**Escherichia coli darP (Dual-action ribosomal maturation protein DarP)**

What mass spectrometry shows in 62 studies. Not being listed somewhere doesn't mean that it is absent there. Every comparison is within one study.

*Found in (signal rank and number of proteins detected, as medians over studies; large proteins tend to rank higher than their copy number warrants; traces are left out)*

- cultured cells (Escherichia coli with Escherichia virus T7)  #430 of 2700 (1 study)
- cultured cells (Escherichia coli with Eggerthella lenta)  #490 of 1300 (1 study)
- biofilm  #650 of 2100 (2 studies, 370 to 940)
- cultured cells (Escherichia coli with Escherichia phage hildybeyeler)  #720 of 2400 (1 study)
- cultured cells  #650 of 1800 (48 studies, middle half 500 to 850)
- bdelloplasts (Escherichia coli with Bdellovibrio bacteriovorus)  #460 of 670 (1 study)
- adhered cells  #570 of 1000 (1 study)
- cultured cells (Escherichia coli with Piromyces finnis)  #820 of 1600 (1 study)

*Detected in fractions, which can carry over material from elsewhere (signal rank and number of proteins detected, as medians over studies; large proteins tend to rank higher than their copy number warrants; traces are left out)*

- cultured cells, 50S ribosomal particles  #53 of 860 (1 study)
- cultured cells, 50S ribosomal subunits  #60 of 560 (1 study)
- cultured cells, 40S particles  #110 of 1000 (1 study)
- cultured cells, ribosomes  #89 of 660 (1 study)
- cultured cells, 20S particles  #270 of 1100 (1 study)
- cultured cells, insoluble fraction  #480 of 2200 (1 study)
- cultured cells, soluble high molecular weight fraction  #490 of 1800 (1 study)

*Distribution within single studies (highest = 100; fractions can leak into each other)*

- fractions of cultured cells: Tris-soluble fraction 100, Tris/Triton X-100-soluble fraction 41

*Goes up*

- early stationary phase vs exponential phase — OOPS interphase (protein-RNA adducts) from UV-cross-linked Escherichia coli K-12 DH5α cells grown in M9LB medium — 1.6-fold (n=3)
- sdsR deletion vs wild type — Escherichia coli K-12 MG1655 cells grown in Gutnick minimal medium and nitrogen-starved for 24 h — 1.3-fold (n=3)
- 0.5 mM IPTG vs no IPTG, phaB plasmid — engineered E. coli strain MX203 cultures — 1.5-fold (n=3)
- EPEC-1 TirAA infection (2 h) vs uninfected — human SNU-C5 colorectal cancer cells — 11-fold (n=2)

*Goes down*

- 90 min outgrowth vs stationary phase (0 min) — Escherichia coli K-12 cells growing in LB — 1.8-fold (n=2)
- 40S particles vs 50S particles, both in rneΔMTS strain — 40S particles from sucrose gradients of Escherichia coli K-12 cells vs 50S ribosomal particles from sucrose gradients of Escherichia coli K-12 cells — 7.7-fold (n=4)
- RNase digestion vs no RNase — OOPS interphase (protein-RNA adducts) from UV-cross-linked Escherichia coli cells — 2-fold (n=4)
- hfq deletion vs wild type — Escherichia coli K-12 MG1655 cells grown in Gutnick minimal medium and nitrogen-starved for 24 h — 1.5-fold (n=3)
- 0.95 mM glyphosate from start (chronic) vs vehicle control — Escherichia coli K-12 MG1655 cultures in minimal medium — 2.2-fold (n=3)

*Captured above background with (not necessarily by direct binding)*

- DXPS-ABP 1 adduct pull-down vs biotin control — pull-downs from Escherichia coli MG1655 lysate with immobilized DXPS-ABP 1 adducts — 2.7-fold (n=3, technical repeats)